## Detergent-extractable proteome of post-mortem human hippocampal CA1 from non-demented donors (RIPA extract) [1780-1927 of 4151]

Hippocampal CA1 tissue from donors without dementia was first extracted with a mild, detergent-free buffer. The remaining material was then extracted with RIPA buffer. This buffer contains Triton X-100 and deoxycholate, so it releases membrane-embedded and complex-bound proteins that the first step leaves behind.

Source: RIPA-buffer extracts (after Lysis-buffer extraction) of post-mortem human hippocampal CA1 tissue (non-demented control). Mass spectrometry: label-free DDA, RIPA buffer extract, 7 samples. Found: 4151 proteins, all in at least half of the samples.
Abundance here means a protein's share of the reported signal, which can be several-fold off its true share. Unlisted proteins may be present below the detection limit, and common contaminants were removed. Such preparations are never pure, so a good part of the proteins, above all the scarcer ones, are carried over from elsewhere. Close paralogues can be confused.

| rank | symbol | protein | amount (ppm) | detected in | known location |
| --- | --- | --- | --- | --- | --- |
| 1780 | COPS4 | COP9 signalosome complex subunit 4 | 32 | 7/7 | cytoplasm and nucleus |
| 1781 | CHMP2B | Charged multivesicular body protein 2b | 32 | 7/7 | cytoplasm and cytosol |
| 1782 | FAH | Fumarylacetoacetase | 32 | 7/7 |  |
| 1783 | CLIC5 | Chloride intracellular channel protein 5 | 32 | 7/7 | cytoplasm and cytoskeleton |
| 1784 | SUCLG2 | Succinate--CoA ligase [GDP-forming] subunit beta, mitochondrial | 32 | 7/7 | mitochondrion |
| 1785 | PTTG1IP | Pituitary tumor-transforming gene 1 protein-interacting protein | 32 | 7/7 | membrane and cytoplasm |
| 1786 | RBM14 | RNA-binding protein 14 | 31 | 7/7 | nucleus and nucleolus |
| 1787 | RAE1 | mRNA export factor RAE1 | 31 | 7/7 | cytoplasm and nucleus |
| 1788 | CNTN2 | Contactin-2 | 31 | 7/7 | cell membrane |
| 1789 | DST | Dystonin | 31 | 7/7 | cytoplasm and cytoskeleton |
| 1790 | NCOA7 | Nuclear receptor coactivator 7 | 31 | 7/7 | nucleus |
| 1791 | RPS26 | Small ribosomal subunit protein eS26 | 31 | 7/7 | cytoplasm and cytosol |
| 1792 | EVL | Ena/VASP-like protein | 31 | 7/7 | cytoplasm and cytoskeleton |
| 1793 | ZC3H18 | Zinc finger CCCH domain-containing protein 18 | 31 | 7/7 | nucleus |
| 1794 | TSPAN7 | Tetraspanin-7 | 31 | 7/7 | membrane |
| 1795 | SHMT1 | Serine hydroxymethyltransferase, cytosolic | 31 | 7/7 | cytoplasm |
| 1796 | EHD2 | EH domain-containing protein 2 | 31 | 7/7 | cell membrane and membrane |
| 1797 | TCEAL5 | Transcription elongation factor A protein-like 5 | 31 | 7/7 | nucleus |
| 1798 | UBA3 | NEDD8-activating enzyme E1 catalytic subunit | 31 | 7/7 |  |
| 1799 | HSD17B10 | 3-hydroxyacyl-CoA dehydrogenase type-2 | 31 | 7/7 | mitochondrion |
| 1800 | PPP1CB | Serine/threonine-protein phosphatase PP1-beta catalytic subunit | 31 | 7/7 | cytoplasm and nucleus |
| 1801 | HDDC2 | 5'-deoxynucleotidase HDDC2 | 31 | 7/7 |  |
| 1802 | EGFR | Epidermal growth factor receptor | 31 | 7/7 | cell membrane and endoplasmic reticulum |
| 1803 | OGDH | 2-oxoglutarate dehydrogenase complex component E1 | 31 | 7/7 | mitochondrion and nucleus |
| 1804 | PPP1R1A | Protein phosphatase 1 regulatory subunit 1A | 31 | 7/7 |  |
| 1805 | PRKAR1A | cAMP-dependent protein kinase type I-alpha regulatory subunit | 31 | 7/7 | cell membrane |
| 1806 | HKDC1 | Hexokinase HKDC1 | 31 | 7/7 | cytoplasm and mitochondrion |
| 1807 | ACSL6 | Long-chain-fatty-acid--CoA ligase 6 | 31 | 7/7 | mitochondrion and peroxisome |
| 1808 | MTARC2 | Mitochondrial amidoxime reducing component 2 | 31 | 7/7 | mitochondrion and peroxisome |
| 1809 | SASH1 | SAM and SH3 domain-containing protein 1 | 31 | 7/7 | cytoplasm |
| 1810 | PRRT1 | Proline-rich transmembrane protein 1 | 31 | 7/7 | cell membrane and synapse |
| 1811 | GHITM | Growth hormone-inducible transmembrane protein | 31 | 7/7 | mitochondrion |
| 1812 | CACNG8 | Voltage-dependent calcium channel gamma-8 subunit | 31 | 7/7 | cell membrane and postsynaptic density membrane |
| 1813 | MYLK | Myosin light chain kinase, smooth muscle | 31 | 7/7 | cytoplasm and cell projection |
| 1814 | RPL13A | Large ribosomal subunit protein uL13 | 31 | 7/7 | cytoplasm |
| 1815 | TIMP3 | Metalloproteinase inhibitor 3 | 31 | 7/7 | secreted and extracellular space |
| 1816 | FAAH | Fatty-acid amide hydrolase 1 | 31 | 7/7 | endomembrane system and cytoplasm |
| 1817 | BLVRB | Flavin reductase (NADPH) | 31 | 7/7 | cytoplasm |
| 1818 | SNTA1 | Alpha-1-syntrophin | 31 | 6/7 | cell membrane and sarcolemma |
| 1819 | MAP1S | Microtubule-associated protein 1S | 31 | 7/7 | nucleus and cytoplasm |
| 1820 | BCAR1 | Breast cancer anti-estrogen resistance protein 1 | 31 | 7/7 | cell junction and focal adhesion |
| 1821 | BET1L | BET1-like protein | 31 | 7/7 | Golgi |
| 1822 | GSTA1 | Glutathione S-transferase A1 | 31 | 7/7 | cytoplasm |
| 1823 | DDI2 | Protein DDI1 homolog 2 | 31 | 7/7 | cytoplasm and cytosol |
| 1824 | PLS3 | Plastin-3 | 31 | 7/7 | cytoplasm |
| 1825 | KIF2A | Kinesin-like protein KIF2A | 31 | 7/7 | cytoplasm and cytoskeleton |
| 1826 | CBX1 | Chromobox protein homolog 1 | 31 | 7/7 | nucleus |
| 1827 | G3BP2 | Ras GTPase-activating protein-binding protein 2 | 30 | 7/7 | cytoplasm and stress granule |
| 1828 | EIF3CL | Eukaryotic translation initiation factor 3 subunit C-like protein | 30 | 7/7 | cytoplasm |
| 1829 | SORL1 | Sortilin-related receptor | 30 | 7/7 | Golgi and endosome membrane |
| 1830 | ACADS | Short-chain specific acyl-CoA dehydrogenase, mitochondrial | 30 | 7/7 | mitochondrion |
| 1831 | SEC16A | Protein transport protein Sec16A | 30 | 7/7 | endoplasmic reticulum and Golgi |
| 1832 | OPA3 | Optic atrophy 3 protein | 30 | 7/7 | mitochondrion |
| 1833 | RTN4RL2 | Reticulon-4 receptor-like 2 | 30 | 7/7 | cell membrane and membrane raft |
| 1834 | IGHM | Immunoglobulin heavy constant mu | 30 | 7/7 | secreted and cell membrane |
| 1835 | DPM3 | Dolichol-phosphate mannosyltransferase subunit 3 | 30 | 7/7 | endoplasmic reticulum |
| 1836 | AGPAT3 | 1-acyl-sn-glycerol-3-phosphate acyltransferase gamma | 30 | 7/7 | endoplasmic reticulum and nucleus |
| 1837 | UQCR10 | Cytochrome b-c1 complex subunit 9 | 30 | 7/7 | mitochondrion |
| 1838 | WASF2 | Actin-binding protein WASF2 | 30 | 7/7 | cytoplasm and cytoskeleton |
| 1839 | MEAK7 | MTOR-associated protein MEAK7 | 30 | 7/7 | membrane and cytoplasm |
| 1840 | PPP1R12B | Protein phosphatase 1 regulatory subunit 12B | 30 | 7/7 | cytoplasm and cytoskeleton |
| 1841 | GGH | Gamma-glutamyl hydrolase | 30 | 7/7 | secreted and extracellular space |
| 1842 | SCN3B | Sodium channel regulatory subunit beta-3 | 30 | 7/7 | cell membrane |
| 1843 | HSBP1 | Heat shock factor-binding protein 1 | 30 | 7/7 | nucleus |
| 1844 | CTPS2 | CTP synthase 2 | 30 | 7/7 |  |
| 1845 | TTBK1 | Tau-tubulin kinase 1 | 30 | 7/7 | cytoplasm |
| 1846 | PSD3 | PH and SEC7 domain-containing protein 3 | 30 | 7/7 | cell membrane and cell projection |
| 1847 | DSP | Desmoplakin | 30 | 7/7 | cell junction and desmosome |
| 1848 | LZTS1 | Leucine zipper putative tumor suppressor 1 | 30 | 7/7 | cytoplasm and cell membrane |
| 1849 | CRK | Adapter molecule crk | 30 | 7/7 | cytoplasm and cell membrane |
| 1850 | EIF4A1 | Eukaryotic initiation factor 4A-I | 29 | 7/7 | cytoplasm and perinuclear region |
| 1851 | CBR3 | Carbonyl reductase [NADPH] 3 | 29 | 7/7 | cytoplasm |
| 1852 | ORM2 | Alpha-1-acid glycoprotein 2 | 29 | 7/7 | secreted |
| 1853 | CHMP2A | Charged multivesicular body protein 2a | 29 | 7/7 | late endosome membrane and nucleus |
| 1854 | HNRNPLL | Heterogeneous nuclear ribonucleoprotein L-like | 29 | 7/7 |  |
| 1855 | ABCA7 | Phospholipid-transporting ATPase ABCA7 | 29 | 7/7 | cell membrane and Golgi |
| 1856 | DPY30 | Protein dpy-30 homolog | 29 | 7/7 | nucleus and Golgi |
| 1857 | POLR2E | DNA-directed RNA polymerases I, II, and III subunit RPABC1 | 29 | 7/7 | nucleus and nucleolus |
| 1858 | CORO1C | Coronin-1C | 29 | 7/7 | cell membrane and cell projection |
| 1859 | CA4 | Carbonic anhydrase 4 | 29 | 7/7 | cell membrane |
| 1860 | PRMT1 | Protein arginine N-methyltransferase 1 | 29 | 7/7 | nucleus and nucleoplasm |
| 1861 | SLC4A1 | Band 3 anion transport protein | 29 | 7/7 | cell membrane and basolateral cell membrane |
| 1862 | CZIB | CXXC motif containing zinc binding protein | 29 | 7/7 |  |
| 1863 | MADD | MAP kinase-activating death domain protein | 29 | 7/7 | cell membrane and cytoplasm |
| 1864 | MYEF2 | Myelin expression factor 2 | 29 | 7/7 | nucleus |
| 1865 | INF2 | Inverted formin-2 | 29 | 7/7 | cytoplasm and perinuclear region |
| 1866 | RAPGEF2 | Rap guanine nucleotide exchange factor 2 | 29 | 7/7 | cytoplasm and perinuclear region |
| 1867 | CCDC91 | Coiled-coil domain-containing protein 91 | 29 | 7/7 | membrane and Golgi |
| 1868 | HABP4 | Intracellular hyaluronan-binding protein 4 | 29 | 7/7 | nucleus and cytoplasm |
| 1869 | BTF3L4 | Transcription factor BTF3 homolog 4 | 29 | 7/7 |  |
| 1870 | RPL12 | Large ribosomal subunit protein uL11 | 29 | 7/7 | cytoplasm |
| 1871 | NEXN | Nexilin | 29 | 7/7 | cytoplasm and cytoskeleton |
| 1872 | MAGI2 | Membrane-associated guanylate kinase, WW and PDZ domain-containing protein 2 | 29 | 7/7 | cytoplasm and late endosome |
| 1873 | USO1 | General vesicular transport factor p115 | 29 | 7/7 | cytoplasm and cytosol |
| 1874 | KIF21A | Kinesin-like protein KIF21A | 29 | 7/7 | cytoplasm and cytoskeleton |
| 1875 | EFEMP1 | EGF-containing fibulin-like extracellular matrix protein 1 | 29 | 7/7 | secreted and extracellular space |
| 1876 | RILPL1 | RILP-like protein 1 | 29 | 7/7 | cytoplasm and cytosol |
| 1877 | KDSR | 3-ketodihydrosphingosine reductase | 29 | 7/7 | endoplasmic reticulum |
| 1878 | DLG2 | Disks large homolog 2 | 29 | 7/7 | cell membrane and postsynaptic density |
| 1879 | VAMP1 | Vesicle-associated membrane protein 1 | 29 | 7/7 | cytoplasmic vesicle and secretory vesicle |
| 1880 | ACSL3 | Fatty acid CoA ligase Acsl3 | 29 | 7/7 | mitochondrion and peroxisome |
| 1881 | ALDH3A1 | Aldehyde dehydrogenase, dimeric NADP-preferring | 29 | 7/7 | cytoplasm |
| 1882 | F13A1 | Coagulation factor XIII A chain | 29 | 7/7 | cytoplasm and secreted |
| 1883 | CPVL | Probable serine carboxypeptidase CPVL | 29 | 7/7 |  |
| 1884 | ACY1 | Aminoacylase-1 | 29 | 7/7 | cytoplasm |
| 1885 | NT5DC3 | 5'-nucleotidase domain-containing protein 3 | 29 | 7/7 |  |
| 1886 | SLC16A1 | Monocarboxylate transporter 1 | 28 | 7/7 | cell membrane and basolateral cell membrane |
| 1887 | HOMER2 | Homer protein homolog 2 | 28 | 7/7 | cytoplasm and cell membrane |
| 1888 | ACTR1A | Alpha-centractin | 28 | 7/7 | cytoplasm and cytoskeleton |
| 1889 | RBMXL1 | RNA binding motif protein, X-linked-like-1 | 28 | 7/7 | nucleus |
| 1890 | CCDC177 | Coiled-coil domain-containing protein 177 | 28 | 6/7 |  |
| 1891 | LRRFIP2 | Leucine-rich repeat flightless-interacting protein 2 | 28 | 7/7 |  |
| 1892 | FAM136A | Protein FAM136A | 28 | 7/7 |  |
| 1893 | NIF3L1 | NIF3-like protein 1 | 28 | 7/7 | cytoplasm and nucleus |
| 1894 | POR | NADPH--cytochrome P450 reductase | 28 | 7/7 | endoplasmic reticulum |
| 1895 | ISYNA1 | Inositol-3-phosphate synthase 1 | 28 | 7/7 | cytoplasm |
| 1896 | NICOL1 | NELL2-interacting cell ontogeny regulator 1 | 28 | 7/7 | secreted and cytoplasm |
| 1897 | SRSF3 | Serine/arginine-rich splicing factor 3 | 28 | 7/7 | nucleus and cytoplasm |
| 1898 | PRDX4 | Peroxiredoxin-4 | 28 | 7/7 | cytoplasm and endoplasmic reticulum |
| 1899 | MYH11 | Myosin-11 | 28 | 7/7 | melanosome |
| 1900 | TMEM43 | Transmembrane protein 43 | 28 | 7/7 | endoplasmic reticulum and nucleus |
| 1901 | SELENOM | Selenoprotein M | 28 | 7/7 | cytoplasm and perinuclear region |
| 1902 | ATP2C1 | Calcium-transporting ATPase type 2C member 1 | 28 | 7/7 | Golgi |
| 1903 | S100A10 | Protein S100-A10 | 28 | 7/7 |  |
| 1904 | PSMD11 | 26S proteasome non-ATPase regulatory subunit 11 | 28 | 7/7 | nucleus and cytoplasm |
| 1905 | SERPINB1 | Leukocyte elastase inhibitor | 28 | 7/7 | secreted and cytoplasm |
| 1906 | SMCHD1 | Structural maintenance of chromosomes flexible hinge domain-containing protein 1 | 28 | 7/7 | chromosome |
| 1907 | FAM120A | Constitutive coactivator of PPAR-gamma-like protein 1 | 28 | 7/7 | cytoplasm and cell membrane |
| 1908 | AIF1 | Allograft inflammatory factor 1 | 28 | 7/7 | cytoplasm and cytoskeleton |
| 1909 | MT1E | Metallothionein-1E | 28 | 7/7 |  |
| 1910 | ELOC | Elongin-C | 28 | 7/7 | nucleus |
| 1911 | D2HGDH | D-2-hydroxyglutarate dehydrogenase, mitochondrial | 28 | 7/7 | mitochondrion |
| 1912 | BOLA3 | BolA-like protein 3 | 27 | 7/7 | mitochondrion |
| 1913 | STX4 | Syntaxin-4 | 27 | 7/7 | cell membrane and cell projection |
| 1914 | RIMBP2 | RIMS-binding protein 2 | 27 | 7/7 | cell membrane and synapse |
| 1915 | PMPCB | Mitochondrial-processing peptidase subunit beta | 27 | 7/7 | mitochondrion |
| 1916 | SLC25A5 | ADP/ATP translocase 2 | 27 | 7/7 | mitochondrion and membrane |
| 1917 | GPRC5B | G-protein coupled receptor family C group 5 member B | 27 | 7/7 | cell membrane and cytoplasmic vesicle membrane |
| 1918 | CMTM4 | CKLF-like MARVEL transmembrane domain-containing protein 4 | 27 | 7/7 | membrane |
| 1919 | SYNGR2 | Synaptogyrin-2 | 27 | 7/7 | cytoplasmic vesicle membrane and cytoplasmic vesicle |
| 1920 | MAT2B | Methionine adenosyltransferase 2 subunit beta | 27 | 7/7 |  |
| 1921 | PSMC6 | 26S proteasome regulatory subunit 10B | 27 | 7/7 | cytoplasm and nucleus |
| 1922 | PRKRA | Interferon-inducible double-stranded RNA-dependent protein kinase activator A | 27 | 7/7 | cytoplasm and perinuclear region |
| 1923 | KRT8 | Keratin, type II cytoskeletal 8 | 27 | 7/7 | cytoplasm and nucleus |
| 1924 | ATIC | Bifunctional purine biosynthesis protein ATIC | 27 | 7/7 | cytoplasm and cytosol |
| 1925 | CELF2 | CUGBP Elav-like family member 2 | 27 | 7/7 | nucleus and cytoplasm |
| 1926 | NACA | Nascent polypeptide-associated complex subunit alpha, muscle-specific form | 27 | 7/7 | cytoplasm and nucleus |
| 1927 | MEGF9 | Multiple epidermal growth factor-like domains protein 9 | 27 | 7/7 | membrane |